**DHRS3, Short-chain dehydrogenase/reductase 3 in Homo sapiens**

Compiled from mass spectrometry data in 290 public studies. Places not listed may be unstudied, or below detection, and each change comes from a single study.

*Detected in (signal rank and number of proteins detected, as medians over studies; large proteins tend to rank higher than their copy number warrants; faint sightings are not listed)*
• thoracic aorta — rank 830 of 6800 (1 study)
• H226 cells — rank 760 of 3100 (1 study)
• hepatic stellate cells — rank 1300 of 6400 (1 study)
• retinal pigment epithelium — rank 1500 of 7100 (1 study)
• iPSC-derived retinal pigment epithelium — rank 1600 of 7600 (1 study)
• SK-BR-3 cells — rank 1400 of 5600 (1 study)
• CD4+ T cells — rank 1700 of 7700 (1 study)
• hepatocytes — rank 1300 of 3800 (6 studies, 1100 to 1600)
• iPSC-derived skeletal muscle cells — rank 730 of 1200 (1 study)
• SU.86.86 cells — rank 1900 of 7900 (1 study)
• mesangial cells — rank 1900 of 6800 (1 study)
• intestinal organoid monolayers (Homo sapiens with microbial community) — rank 1900 of 6300 (1 study)
• BJ fibroblasts — rank 1200 of 2500 (1 study)
• dermal fibroblasts — rank 1800 of 5700 (3 studies, 1100 to 2500)
• NUGC-4 cells — rank 1200 of 2300 (1 study)
• iPSC-derived podocytes — rank 1400 of 3400 (1 study)
• BT-20 cells — rank 1900 of 6000 (2 studies, 1600 to 2200)
• MDA-MB-468 cells — rank 1900 of 6200 (4 studies, 1800 to 2300)
• ABC-1 cells — rank 1400 of 3300 (1 study)
• cholangiocytes — rank 2100 of 7500 (1 study)
• A549-hACE2 cells — rank 2000 of 6700 (1 study)
• liver spheroids — rank 1900 of 5900 (1 study)
• Capan-2 cells — rank 1700 of 4900 (1 study)
• A549 cells (Homo sapiens with Influenza A virus) — rank 2300 of 8600 (3 studies, 2300 to 3600)
• prostate cancer organoids — rank 2200 of 7100 (1 study)
• urothelial tumoroids — rank 1600 of 3800 (1 study)
• HCC1937 cells — rank 1700 of 4100 (1 study)
• EBC-1 cells — rank 2400 of 7100 (1 study)
• A549-hACE2 cells (Homo sapiens with Severe acute respiratory syndrome coronavirus 2) — rank 2300 of 6700 (1 study)
• A549-ACE2 cells (Homo sapiens with Severe acute respiratory syndrome-related coronavirus) — rank 2200 of 5700 (1 study)
• primary hepatocytes — rank 2100 of 5400 (2 studies)
• gingival fibroblasts (Homo sapiens with Human alphaherpesvirus 1) — rank 2100 of 5200 (1 study)
• OV231 cells — rank 2500 of 7200 (1 study)
• MCF10A cells — rank 2500 of 7500 (2 studies, 2100 to 3000)
• liver — rank 2000 of 4800 (17 studies, middle half 1700 to 2200)
• cytotrophoblast progenitor cells — rank 1600 of 2900 (1 study)
• hepatocyte spheroids — rank 1700 of 3200 (3 studies, 1600 to 2000)
• urothelial tumor cells — rank 1900 of 3700 (1 study)
• HCCLM3 cells — rank 2300 of 5800 (1 study)
• kidney — rank 2100 of 4500 (1 study)
• HPAC cells — rank 2400 of 6100 (1 study)
• HPAF-II cells — rank 2200 of 4900 (1 study)
• patient-derived tumoroids — rank 2500 of 6600 (1 study)
• CFPAC-1 cells — rank 1500 of 2300 (1 study)
• exocrine pancreas — rank 2400 of 5800 (2 studies, 1900 to 3000)
• AsPC-1 cells — rank 2200 of 4600 (2 studies, 1500 to 2900)
• OE19 cells — rank 1900 of 3200 (1 study)
• bladder cancer cell lines — rank 2300 of 4900 (1 study)
• organotypic epidermis — rank 2700 of 6700 (1 study)
• PSN1 cells — rank 3200 of 8900 (1 study)
• PEO1 cells — rank 2700 of 6300 (1 study)
• U251 cells — rank 2500 of 5400 (1 study)
• HFF cells infected with parasites (Toxoplasma gondii with Homo sapiens) — rank 2200 of 4000 (1 study)
• cultured adipocytes — rank 2700 of 6000 (1 study)
• skeletal muscle myotubes — rank 2100 of 3400 (2 studies)
• C3A cells — rank 2100 of 3400 (1 study)
• HaCaT cells — rank 3200 of 7500 (4 studies, 320 to 3800)
• synovial fibroblasts — rank 2800 of 6000 (1 study)
• HaCaT cells (Homo sapiens with Human alphaherpesvirus 1) — rank 3000 of 6600 (1 study)
• fibroblasts — rank 2500 of 4700 (2 studies, 1800 to 3200)
• A549 cells — rank 3000 of 6500 (19 studies, middle half 2300 to 3600)
• A-498 cells — rank 3200 of 7400 (1 study)
• mesenchymal stem cells — rank 2200 of 3300 (1 study)
• KYSE-270 cells — rank 3400 of 8300 (1 study)
• A549 cells (Homo sapiens with Simian adenovirus Y25 with Severe acute respiratory syndrome coronavirus 2) — rank 3100 of 6400 (1 study)
• bile duct — rank 2600 of 4600 (1 study)
• ARPE-19 cells — rank 3500 of 8300 (1 study)
• H460 cells — rank 3100 of 6500 (1 study)
• rectal cancer — rank 2400 of 4000 (1 study)
• Huh7 cells (Homo sapiens with Severe acute respiratory syndrome coronavirus 2) — rank 3400 of 7600 (1 study)
• Calu-3 cells (Homo sapiens with Severe acute respiratory syndrome coronavirus 2) — rank 3400 of 7400 (3 studies, 2100 to 4700)
• keratinocytes — rank 2600 of 4300 (1 study)
• colorectal adenoma — rank 2800 of 5200 (2 studies, 2800 to 2900)
• nasal epithelium ALI culture (Homo sapiens with Severe acute respiratory syndrome coronavirus 2) — rank 2600 of 4300 (1 study)
• A375 cells — rank 3500 of 8000 (5 studies, 3100 to 5100)
• nasal epithelium ALI culture — rank 2600 of 4300 (1 study)
• A431 cells — rank 3500 of 7900 (3 studies, 2800 to 5100)
• jejunal enterocytes — rank 3100 of 6200 (1 study)
• MV4-11 cells — rank 3500 of 7400 (1 study)
• subcutaneous adipose tissue — rank 2500 of 3900 (1 study)
• craniopharyngioma — rank 2400 of 3600 (1 study)
• PC-3 cells — rank 3600 of 7500 (5 studies, 2900 to 4400)
• HepG2 cells — rank 3600 of 7800 (11 studies, middle half 3000 to 4200)
• skin organoid epidermis — rank 3500 of 7100 (1 study)
• bronchial epithelial cells — rank 2500 of 3700 (1 study)
• stem cell-derived cardiomyocyte aggregates — rank 2600 of 4000 (1 study)
• THP-1 macrophages — rank 3100 of 5500 (1 study)
• OECM-1 cells — rank 3400 of 6700 (1 study)
• kidney tubulointerstitium — rank 3500 of 6800 (1 study)
• HFF-1 cells — rank 3600 of 7200 (2 studies, 2800 to 4300)
• A549-ACE2 cells — rank 3200 of 6000 (2 studies, 2400 to 4100)
• iPSC-derived astrocytes — rank 3200 of 6000 (2 studies, 2500 to 4000)
• A549-ACE2 cells (Homo sapiens with Severe acute respiratory syndrome coronavirus 2) — rank 3300 of 6000 (2 studies, 2300 to 4200)
• liver metastasis — rank 3500 of 7000 (1 study)
• Huh7 cells — rank 3700 of 7600 (7 studies, 370 to 5600)
• WM239A cells — rank 3600 of 7200 (1 study)
• K562 cells — rank 3600 of 6900 (13 studies, middle half 3200 to 3700)
• BT-549 cells — rank 3800 of 7500 (1 study)
• DKFZ-BT40 cells — rank 3300 of 5600 (1 study)
• iPSC-derived cardioids — rank 3000 of 4600 (1 study)
• lung — rank 4200 of 8800 (3 studies, 2000 to 5300)
• RPE-1 cells — rank 3000 of 4600 (1 study)
• 22Rv1 cells — rank 3200 of 5100 (1 study)
• N/TERT-1 keratinocytes — rank 3700 of 6900 (1 study)
• pancreatic islets — rank 3100 of 4700 (1 study)
• Huh7 cells (Homo sapiens with MERS coronavirus) — rank 3700 of 6900 (1 study)
• pancreas — rank 3600 of 6300 (2 studies, 3000 to 4100)
• HT-29 cells — rank 4100 of 8300 (4 studies, 1700 to 4800)
• anterior lens capsule — rank 3300 of 5500 (1 study)
• KM12SM cells — rank 3700 of 6700 (1 study)
• astrocytes — rank 3500 of 5600 (1 study)
• HEK293 cells — rank 3900 of 7100 (8 studies, middle half 3600 to 4100)
• LS180 cells — rank 4900 of 11000 (1 study)
• MD55A3 cells — rank 4100 of 7700 (1 study)
• H441 cells — rank 4200 of 7700 (2 studies, 3700 to 4700)
• exocrine pancreas parenchyma — rank 3700 of 5900 (1 study)
• gastric cancer cell lines — rank 4200 of 7500 (1 study)
• jejunal mucosa — rank 3900 of 6400 (1 study)
• Huh7 cells (Homo sapiens with SARS coronavirus) — rank 3900 of 6500 (1 study)
• placenta barrier model — rank 4200 of 7000 (1 study)
• enteroids — rank 4000 of 6300 (1 study)
• OV81.2 cells — rank 4300 of 7200 (1 study)
• MEG-01 cells — rank 4300 of 7300 (2 studies, 3500 to 5100)
• cultured cancer cells — rank 4600 of 8300 (1 study)
• monocyte-derived macrophages — rank 4100 of 6300 (2 studies, 3600 to 4600)
• jejunal enteroids — rank 4200 of 6700 (1 study)
• colon organoids — rank 4500 of 7500 (1 study)
• astrocytes (Homo sapiens with Severe acute respiratory syndrome coronavirus 2) — rank 3900 of 5600 (1 study)
• induced hepatocytes — rank 4000 of 5900 (1 study)
• colorectal cancer organoids — rank 4200 of 6300 (2 studies, 4100 to 4200)
• breast tumor — rank 4400 of 6700 (1 study)
• HCT116 cells — rank 4700 of 7600 (8 studies, middle half 4100 to 5500)
• pancreatic tumor — rank 4900 of 8200 (2 studies, 4800 to 4900)
• microglia — rank 4600 of 7200 (1 study)
• MDA-MB-231 cells — rank 5300 of 9400 (1 study)
• glioblastoma cells — rank 5100 of 8700 (2 studies, 3700 to 6400)
• iPSC-derived cardiomyocytes — rank 4500 of 6500 (3 studies, 2000 to 7600)
• 293T cells (Homo sapiens with Severe acute respiratory syndrome coronavirus 2) — rank 4800 of 7600 (1 study)
• HEK293 Flp-In cells — rank 5100 of 8400 (1 study)
• 293T cells — rank 4900 of 7600 (1 study)
• KM12C cells — rank 4600 of 6800 (1 study)
• LP-1 cells — rank 5100 of 8100 (1 study)
• colorectal tumor — rank 5700 of 10000 (1 study)
• iPSC-derived macrophages — rank 5500 of 9100 (1 study)
• SW480 cells — rank 5100 of 7700 (2 studies, 4300 to 5900)
• HAP1 cells — rank 5200 of 7800 (4 studies, 4500 to 5900)
• urothelial cells (Homo sapiens with BK polyomavirus) — rank 5200 of 7500 (1 study)
• MCF7 cells — rank 5800 of 8900 (1 study)
• SW1463 cells — rank 5700 of 8600 (1 study)
• D283 Med cells — rank 6100 of 9600 (1 study)
• T-REx-293 cells — rank 5900 of 8900 (1 study)
• SNU-C5 cells (Homo sapiens with Escherichia coli) — rank 6300 of 9100 (1 study)
• 1321N1 cells — rank 7400 of 11000 (1 study)

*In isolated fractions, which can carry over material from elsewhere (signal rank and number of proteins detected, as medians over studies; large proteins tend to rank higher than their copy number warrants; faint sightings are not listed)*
• THP-1 macrophages, lipid droplets — rank 38 of 1600 (1 study)
• retinal pigment epithelium, mitochondria-enriched fraction — rank 160 of 4100 (1 study)
• K562 cells, lysosomal insoluble fraction — rank 850 of 3600 (1 study)
• liver, microsomes — rank 960 of 3800 (1 study)
• A549 cells, late endosomes (Homo sapiens with Influenza A virus) — rank 2000 of 7200 (1 study)

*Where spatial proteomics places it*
• endoplasmic reticulum — Flp-In 293 cells, HEK293 cells, A549 cells
• endoplasmic reticulum, including peroxisome — NCI-H322 cells, U251 cells

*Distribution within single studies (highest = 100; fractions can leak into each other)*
• thyroid cancer cells 100, pleura cancer cell lines 38, pancreas cancer cell lines 34, upper aerodigestive tract cancer cell lines 33, down to haematopoietic and lymphoid cancer cell lines 8
• HCC70 cells 100, HCC1569 cells 93, HCC1954 cells 91, BT-549 cells 90, down to LCC2 cells 32
• HCC1419 cells 100, SUM149PT cells 74, BT-20 cells 70, HCC38 cells 37, down to MCF7 cells 20
• MDA-MB-468 cells 100, BT-549 cells 58, HCC1937 cells 41, HCC2157 cells 34, down to HCC1599 cells 14
• DND-41 cells 100, COG-LL-355h cells 88, ALL-SIL cells 78, TMD5 cells 53, down to NALM-6 cells 6
• SU.86.86 cells 100, KYSE-270 cells 32, COR-L24 cells 1
• SK-BR-3 cells membranes 100, PNT2 cells membranes 87, Caco-2 cells membranes 19
• CAL-33 cells 100, SK-N-AS cells 12, HEK293T cells 7, Jurkat cells 1
• adipocytes 100, white adipose tissue 46, stromal vascular fraction 19
• RPE1 cells 100, HCT116 cells 90, HEK293T cells 54, U2OS cells 13
• PLC/PRF/5 cells 100, Hep3B cells 59, HuH-1 cells 41, HepG2 cells 36, down to PH5CH hepatocytes 3
• K562 cells 100, A431 cells 40, NCI-H2030 cells 17, LPS141 cells 17, down to SK-MEL-147 cells 12
• HPAC cells 100, AsPC-1 cells 76, MIA PaCa-2 cells 17, PANC-1 cells 17, down to SW1990 cells 9
• PLC/PRF/5 cells 100, Hep3B cells 59, HuH-1 cells 41, HepG2 cells 36, down to PH5CH cells 3
• fractions of HEK293T cells: REEP5-positive ER membrane vesicles 100, microsomes 10, whole 4

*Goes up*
• migrasomes purified from human 786-O renal carcinoma cells | ITM2B knockdown vs control | 1.8-fold (n=3)
• human A375 melanoma cells | riboflavin-deficient vs 1 µM riboflavin medium, 144 h | 1.5-fold (n=5)
• human A549 lung carcinoma cells | PRDX6 knockdown vs control siRNA | 1.5-fold (n=3)
• human acute myeloid leukaemia cells | TGS1 knockdown vs control shRNA | quantified only in TGS1 knockdown (n=3)
• human ASC/TERT1 adipose-derived mesenchymal stem cells carrying an empty vector | osteogenic induction for 14 days vs growth medium (day 0), mock control cells | quantified only in mock day 14 (n=3)
• human Daoy medulloblastoma cells | LIN28B siRNA vs non-targeting control siRNA | 2.7-fold (n=3)
• microdissected parenchymal regions of pancreas from pancreatic ductal adenocarcinoma patients | neoplastic parenchyma vs histologically healthy acinar parenchyma | 2-fold (n=9)
• human HCT116 colorectal cancer cells | BRG1 knockout after 8 months vs early time point | 1.8-fold (n=2)
• human HEK293 wild-type cells | hypoxia (1% O2, 1 week) vs normoxia (21% O2) | 2.2-fold (n=3)
• mitoplasts from human HEK293 cells | ATPAF1, ATPAF2 and FMC1 triple knockout vs wild type | 1.8-fold (n=2)
• human HEK293T cells | chronic heat stress 39 °C for 4 days vs 37 °C, Hsp90α knockout | 1.8-fold (n=3)
• 3D spheroids of primary human hepatocytes | serum-free substitute vs fetal bovine serum at seeding, 1 week culture | 1.6-fold (n=4)
• 3D spheroids of primary human hepatocytes | serum-free substitute vs fetal bovine serum at seeding, 3 weeks culture | 1.6-fold (n=4)
• human HT29 colorectal cancer cells | PHD2 and GSTP1 double knockout vs control | 1.8-fold (n=3)
• human hTERT RPE-1 retinal pigment epithelial cells | ionizing radiation-induced senescence vs proliferating cells | 3.5-fold (n=4)
• human induced pluripotent stem cells 201B7 vs human dermal fibroblasts HDF1388 in culture | iPSC 201B7 vs parental dermal fibroblasts | 1.6-fold (n=3)
• human iPSC-derived cardiomyocytes | day 60 vs day 5 of maturation, cTnC D65A mutant | quantified only in D65A day 60 flat (n=3)
• human Ff-I01 iPSCs differentiated into hepatocyte-like cells in 2D culture | day 13 of differentiation vs day 0 iPSCs | 2.4-fold (n=3)
• human Ff-I01 iPSCs differentiated into hepatocyte-like cells in 2D culture | day 17 of differentiation vs day 0 iPSCs | 7.9-fold (n=2)
• human Ff-I01 iPSCs differentiated into hepatocyte-like cells in 2D culture | day 21 of differentiation vs day 0 iPSCs | 3.8-fold (n=3)
• human jejunal enteroids derived from adult stem cells | basal-out suspension culture vs Matrigel culture, both in differentiation medium for 6 days | 3.8-fold (n=4)
• human jejunal enteroids derived from adult stem cells | apical-out suspension culture vs Matrigel culture, both in differentiation medium for 6 days | 5.5-fold (n=4)
• fresh-frozen tumour tissue from patients with liver or bile duct cancers | hepatocellular carcinoma vs intrahepatic cholangiocarcinoma on normal liver | 2.5-fold (n=6)
• human LNCaP cells grown in charcoal-stripped serum medium | 10 nM R1881 vs ethanol vehicle | 1.6-fold (n=3)
• human MCF7 breast cancer cells | co-culture with MDA-MB-231 cells (24 h, Transwell) vs culture alone | 2.2-fold (n=3)
• human PaTu-8902 pancreatic cancer cells | 500 nM brequinar (7 days) vs DMSO | 1.7-fold (n=3)
• human PaTu-8902 pancreatic cancer cells | 5 uM brequinar (7 days) vs DMSO | 2.7-fold (n=3)
• human PC3 cells | compound T (48 h) vs DMSO | 1.9-fold (n=3)
• human ReNcell neural stem cells differentiated into neurons | day 3 vs day 0 of neuronal induction, 2D culture | 1.8-fold (n=2)
• human ReNcell neural stem cells differentiated into neurons | day 8 vs day 0 of neuronal induction, 2D culture | 3.3-fold (n=2)
• human ReNcell neural stem cells differentiated into neurons | day 18 vs day 0 of neuronal induction, 2D culture | 5.1-fold (n=2)
• human ReNcell neural stem cells differentiated into neurons | day 3 vs day 0 of neuronal induction, 3D culture | 6.7-fold (n=2); this study has 2 more such comparisons
• human RPE1 cells arrested in G1 with palbociclib | palbociclib 6 days vs 2 days | 2-fold (n=3)
• in vitro differentiated human SGBS adipocytes | rosiglitazone vs DMSO (8 days) | 1.9-fold (n=3)
• membrane protein fraction (Triton X-114 detergent phase) of human SHEP21N neuroblastoma cells | 50 nM IMP1088 for 18 h vs DMSO | 1.6-fold (n=3)
• human SH-SY5Y neuroblastoma cells | retinoic acid (7 days) vs vehicle | quantified only in RA 7 d (n=3)
• human SH-SY5Y neuroblastoma cells | differentiated vs undifferentiated, wild type | quantified only in Diff WT (n=3)
• human SH-SY5Y neuroblastoma cells | differentiation for 10 days vs undifferentiated, wild type | 120-fold (n=3)
• human SW1222 colorectal cancer cells | hypoxia vs normoxia, both at pH 7.4 | 2-fold (n=3)
• human SW1222 colorectal cancer cells | hypoxia vs normoxia, both at pH 6.4 | 2.2-fold (n=3)
• human SW620 colorectal adenocarcinoma cells vs human SW480 colorectal adenocarcinoma cells | SW620 vs SW480 cells | 1.5-fold (n=3)
• human naive pluripotent stem cells differentiated in 2D culture toward trophectoderm | 2% DMSO vs N2B27 medium without DMSO | 1.8-fold
• human U251 glioblastoma cells under continuous temozolomide treatment | temozolomide for 3 days vs untreated | 1.5-fold (n=5)
• human VCaP prostate cancer cells after 2 days in hormone-deprived medium | 1 nM R1881 for 28 h vs DMSO | 2-fold (n=3)
• human WI-38 fibroblast cells | aging vs control | 4.3-fold

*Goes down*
• human 22Rv1 prostate cancer cells vs human RWPE-1 benign prostate epithelial cells | 22Rv1 prostate cancer cells vs benign RWPE-1 cells, both in MEM | 2-fold (n=3)
• human A375 melanoma cells | CR-1-31-B (10 nM, 36 h) vs DMSO | 2.1-fold (n=4)
• BRAF-inhibitor-resistant human A375R melanoma cells selected with PLX4032 | CR-1-31-B (10 nM, 36 h) vs DMSO | 2-fold (n=4)
• human A549 lung adenocarcinoma cells | dexamethasone (1 µM, 48 h) vs untreated | 2.1-fold (n=4)
• primary human brain astrocytes cultured from healthy cortical tissue | HIV-1 and SARS-CoV-2 co-infection vs mock | 1.7-fold (n=3)
• cultured human cells | covalent PIN1 inhibitor CL41 vs DMSO | 1.7-fold (n=2)
• cultured human cells | covalent PIN1 inhibitor CL71 vs DMSO | 1.5-fold (n=2)
• cultured human cells | covalent PIN1 inhibitor CL74 vs DMSO | 1.4-fold (n=2)
• embryoid bodies differentiated from human hi12 iPSCs vs human hi12 induced pluripotent stem cells | embryoid bodies vs iPSCs | 2.3-fold (n=3)
• embryoid bodies differentiated from human H9 embryonic stem cells vs human H9 embryonic stem cells | embryoid body differentiation vs undifferentiated stem cells | 2-fold (n=3)
• human gingival fibroblasts cultured in vitro | HSV-1 infection 36 h vs 0 h | 2.2-fold (n=3)
• human gingival fibroblasts cultured in vitro | HSV-1 infection 48 h vs 0 h | 1.8-fold (n=3)
• human gingival fibroblasts cultured in vitro | HSV-1 infection 72 h vs 0 h | 2.2-fold (n=3)
• human HCC827 lung adenocarcinoma cells | gefitinib-resistant HCC827/GR vs parental HCC827 | 1.8-fold (n=3)
• human HCT116 cells | indisulam (24 h) vs DMSO | 2.1-fold (n=6)
• human HFF-1 foreskin fibroblasts | HCMV infection (48 h) vs mock, in wild-type cells | 2.1-fold (n=4)
• human HFF-1 foreskin fibroblasts | HCMV infection (72 h) vs mock, in wild-type cells | 6-fold (n=4)
• human HFF-1 foreskin fibroblasts | HCMV infection (72 h) vs mock, in ZAP knockout cells | 4.1-fold (n=4)
• human iPSC-derived cells carrying doxycycline-inducible NGN2, cultured feeder-free | day 7 of neuronal induction vs undifferentiated iPSCs | quantified only in iPSC (n=3)
• human iPSC-derived cells carrying doxycycline-inducible NGN2, cultured feeder-free | day 14 of neuronal induction vs undifferentiated iPSCs | quantified only in iPSC (n=3)
• human induced pluripotent stem cells differentiated into keratinocytes in culture | passage 0 vs day 17 of differentiation | quantified only in Day 17 (n=5)
• human JMSU1 bladder cancer cells | erdafitinib-resistant vs parental | 3.7-fold (n=3)
• human LNCaP prostate cancer cells vs human RWPE-1 benign prostate epithelial cells | LNCaP prostate cancer cells vs benign RWPE-1 cells, both in MEM | 3.5-fold (n=3)
• human MCF10A cells | TGF-β1 (10 days) vs untreated | 1.5-fold (n=2)
• human induced pluripotent stem cell-derived retinal pigment epithelium monolayers | 12 h after enzymatic dissociation vs undissociated monolayer | 1.4-fold (n=3)
• human induced pluripotent stem cell-derived retinal pigment epithelium monolayers | 48 h after enzymatic dissociation vs undissociated monolayer | 1.5-fold (n=3)
• human RWPE-1 benign prostate epithelial cells | KSFM vs MEM culture medium in RWPE-1 cells | 2.4-fold (n=3)
• human U251 glioblastoma cells carrying doxycycline-inducible shRNA | DYRK1A knockdown (doxycycline 72 h) vs same cells without doxycycline | 1.5-fold (n=3)
• human UM-Chor1 chordoma cells expressing Cas9 | TBXT-inhibiting DARPin D4 vs control DARPin E3_5, both with non-targeting sgRNA | 2.4-fold (n=3)
• human UM-Chor1 chordoma cells expressing Cas9 | TBXT-inhibiting DARPin D4 vs control DARPin E3_5, both with IGFBP3 knockout | 3-fold (n=3)
• tissue-engineered human veins | reconditioning with whole blood vs decellularized | 1.5-fold (n=15)

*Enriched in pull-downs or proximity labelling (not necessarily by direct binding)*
• anti-HA pull-downs from human A549 cells expressing HA-tagged viral proteins | HA-SARS-CoV-2 ORF3 pull-down vs control pull-down | 3.3-fold (n=4)
• anti-V5 pull-downs from human A549 cells expressing doxycycline-induced V5-tagged proteins | V5-MSR1 pull-down vs V5-EGFP pull-down, both after IFNα | quantified only in MSR1 IFN (n=3)
• neutravidin pull-downs of clicked probe-labeled proteins from human epithelial cancer cells | x-alk-TA probe with UV vs without UV | 2.4-fold (n=4)
• anti-HA pull-downs from human HT29 colorectal cancer cells with doxycycline-induced transgene | POU5F1B-HA pull-down vs GFP control | quantified only in HT29 POU5F1B (n=3)

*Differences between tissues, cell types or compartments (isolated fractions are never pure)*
• Homo sapiens A549 cells | late vs early endosomes, infected without amphotericin B | 1.6-fold higher (n=3)
• Homo sapiens | primary adipocytes vs stromal vascular fraction | 5.3-fold higher (n=7)
• Homo sapiens CD4+ T cells | membrane/organelle fraction vs cytosol, resting cells | 2.4-fold higher (n=3)
• Homo sapiens | HepG2 cells vs PH5CH hepatocytes | 14-fold higher (n=3)
• Homo sapiens | liver sinusoidal endothelial cells vs hepatocytes | 83-fold lower (n=3)
• Homo sapiens | islets vs exocrine tissue, non-pregnant | 2.5-fold lower (n=6)
• Homo sapiens | fibroblast-like synoviocytes vs mesenchymal stromal cells | 5.4-fold higher (n=5)
• Homo sapiens | whole adipose tissue vs stromal vascular fraction | 2.6-fold higher (n=7)